## Equus caballus DERA, deoxyribose-phosphate aldolase [A0A3Q2HI48]

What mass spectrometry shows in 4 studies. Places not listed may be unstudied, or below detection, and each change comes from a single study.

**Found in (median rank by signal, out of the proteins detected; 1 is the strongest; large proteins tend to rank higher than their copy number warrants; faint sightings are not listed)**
• right atrium [#1300 of 3900 (2 studies, 450 to 2100)]
• left atrium [#1500 of 3800 (2 studies, 520 to 2500)]
• left ventricle [#1500 of 3600 (2 studies, 420 to 2600)]
• endometrium [#1200 of 2000 (1 study)]
• right ventricle [#2300 of 4600 (1 study)]
• articular cartilage [#2000 of 3000 (1 study)]